**Homo sapiens ARHGAP44 (Rho GTPase-activating protein 44)**

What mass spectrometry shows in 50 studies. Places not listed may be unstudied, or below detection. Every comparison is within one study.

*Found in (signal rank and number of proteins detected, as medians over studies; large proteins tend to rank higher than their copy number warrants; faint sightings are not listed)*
* prefrontal cortex	rank 1100 of 8500 (1 study)
* hippocampal graft (Homo sapiens with Mus musculus)	rank 1600 of 7600 (1 study)
* cerebral cortex	rank 1600 of 5500 (5 studies, 1200 to 4200)
* CA1 region of hippocampus	rank 1600 of 5300 (1 study)
* white matter	rank 1600 of 5200 (2 studies, 1500 to 1800)
* hippocampus	rank 1600 of 4200 (3 studies, 1100 to 1600)
* substantia nigra	rank 1800 of 5000 (2 studies, 1300 to 2400)
* temporal cortex	rank 1800 of 4800 (2 studies, 1700 to 1900)
* entorhinal cortex	rank 1800 of 4800 (1 study)
* perirhinal cortex	rank 2000 of 4900 (1 study)
* premotor cortex	rank 1800 of 3700 (1 study)
* PSN1 cells	rank 2800 of 8900 (1 study)
* dentate gyrus	rank 2100 of 4900 (1 study)
* cerebellum	rank 1900 of 3700 (3 studies, 1500 to 2100)
* sensorimotor cortex	rank 1800 of 3200 (1 study)
* middle temporal gyrus	rank 1800 of 3200 (1 study)
* SEM cells	rank 3100 of 8100 (1 study)
* motor cortex	rank 1900 of 3000 (1 study)
* brainstem	rank 2300 of 4000 (1 study)
* parietal cortex	rank 2200 of 3700 (1 study)
* iPSC-derived cortical neurons	rank 2600 of 4600 (1 study)
* brain	rank 2600 of 4500 (2 studies, 2300 to 2900)
* colon goblet cells	rank 3400 of 6800 (1 study)
* occipital cortex	rank 2500 of 3800 (1 study)
* temporal lobe	rank 2600 of 3800 (1 study)
* frontal cortex	rank 2800 of 4100 (3 studies, 1100 to 2900)
* iPSC-derived macrophages	rank 4300 of 9100 (1 study)
* germinal vesicle oocytes	rank 3500 of 6000 (1 study)
* cortical organoids	rank 3700 of 6100 (1 study)
* 2-cell embryo	rank 3800 of 6100 (1 study)
* induced neurons	rank 4500 of 8000 (2 studies, 3500 to 5400)
* HEK293 Flp-In cells	rank 4700 of 8400 (1 study)
* colon organoids	rank 4500 of 7400 (1 study)
* HEK293 cells	rank 5700 of 11000 (1 study)
* LS180 cells	rank 5800 of 11000 (1 study)
* COR-L24 cells	rank 5500 of 8500 (1 study)

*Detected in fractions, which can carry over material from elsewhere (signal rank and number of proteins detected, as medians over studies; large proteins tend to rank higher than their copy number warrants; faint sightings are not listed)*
* brain, sarkosyl-insoluble fraction	rank 690 of 2500 (1 study)

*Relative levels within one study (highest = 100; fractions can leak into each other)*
* SK-BR-3 cells 100, MCF7 cells 72, HCC1187 cells 56, BT-549 cells 50, down to LCC2 cells 24
* MCF7 cells 100, SUM149PT cells 37, T47D cells 36, HCC38 cells 26, down to HCC1419 cells 12
* SUM185PE cells 100, HCC2157 cells 69, HCC1937 cells 68, HCC1599 cells 61, down to MDA-MB-231 cells 41
* P30-OHKUBO cells 100, LC4-1 cells 99, CCRF-SB cells 72, RPMI-8402 cells 68, down to COG-LL-394h cells 7

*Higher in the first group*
* differentiated epithelial cells of human colon organoids grown in vitro vs stem cells of human colon organoids grown in vitro | differentiated cells vs stem cells | 1.6× (n=3)
* 10-week cortical organoids differentiated from human induced pluripotent stem cells vs human induced pluripotent stem cells (UCLiOO017-A-1 line) | cortical organoids (IDMA medium) vs undifferentiated iPSCs | quantified only in IDMA organoid (n=3)
* 10-week cortical organoids differentiated from human induced pluripotent stem cells vs human induced pluripotent stem cells (UCLiOO017-A-1 line) | cortical organoids (BrainPhys medium) vs undifferentiated iPSCs | quantified only in BrainPhys organoid (n=3)
* embryoid bodies differentiated from human HS980 embryonic stem cells vs human HS980 embryonic stem cells | embryoid body differentiation vs undifferentiated stem cells | 2.2× (n=3)
* human hiPSC-derived Ngn2-induced neurons vs human hiPSCs | Ngn2-induced neurons (18 days) vs hiPSCs | 2.2× (n=2)
* H9 human embryonic stem cells differentiating into induced neurons by NGN2 induction | day 1 vs day 0 of neuronal differentiation | 1.6× (n=2)
* H9 human embryonic stem cells differentiating into induced neurons by NGN2 induction | day 2 vs day 0 of neuronal differentiation | 1.9× (n=2)
* H9 human embryonic stem cells differentiating into induced neurons by NGN2 induction | day 4 vs day 0 of neuronal differentiation | 1.3× (n=2)
* H9 human embryonic stem cells differentiating into induced neurons by NGN2 induction | day 8 vs day 0 of neuronal differentiation | 1.4× (n=2); this study has 2 more such comparisons
* human KOLF2.1J iPSCs differentiated into neurons in culture | day 10 of neuronal differentiation vs undifferentiated iPSCs | 1.9× (n=5)
* human KOLF2.1J iPSCs differentiated into neurons in culture | day 14 of neuronal differentiation vs undifferentiated iPSCs | 2.2× (n=5)
* human KOLF2.1J iPSCs differentiated into neurons in culture | day 21 of neuronal differentiation vs undifferentiated iPSCs | 2.4× (n=5)
* human KOLF2.1J iPSCs differentiated into neurons in culture | day 28 of neuronal differentiation vs undifferentiated iPSCs | 2.6× (n=5)
* human OCI-Ly18 diffuse large B cell lymphoma cells | EZH2 inhibitor vs DMSO | 1.9× (n=4)
* human OCI-Ly18 diffuse large B cell lymphoma cells | DOT1L inhibitor plus EZH2 inhibitor vs DMSO | 1.8× (n=4)
* intact dorsal forebrain-enriched telencephalic organoids grown from human H9 embryonic stem cells | day 90 vs day 60 | 1.5× (n=3)

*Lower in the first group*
* adrenal gland tissue from children | adrenocortical tumour vs normal adrenal tissue | 2.6× (n=32)
* primary chronic lymphocytic leukemia B cells from peripheral blood of patients, cultured ex vivo | 96 h after BCR stimulation vs before stimulation | 1.6× (n=6)
* human HCC827 lung adenocarcinoma cells | gefitinib-resistant HCC827/GR vs parental HCC827 | quantified only in HCC827 parental (n=3)
* early-stage non-small cell lung cancer tumours | squamous cell carcinoma vs adenocarcinoma | 1.4× (n=32)

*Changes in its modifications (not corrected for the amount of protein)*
* S802 phosphorylation (Q17R89): human BL-2 Burkitt lymphoma cells | 30 min anti-IgM stimulation vs unstimulated, both with DMSO solvent | 1.9× higher (n=2)
* Y504 phosphorylation (Q17R89): human DLD-1 cells | 10% serum (10 min) vs untreated | 140× lower (n=4)